## Felis catus 60S ribosomal protein L13a (RPL13A)

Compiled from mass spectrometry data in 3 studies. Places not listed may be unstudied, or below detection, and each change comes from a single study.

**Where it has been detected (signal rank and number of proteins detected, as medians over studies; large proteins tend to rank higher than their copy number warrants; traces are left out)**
  blood serum | #720 of 1600 (1 study)
  connective tissue | #960 of 1800 (1 study)
  skeletal muscle | #1200 of 2100 (1 study)
  oocytes | #1800 of 3200 (1 study)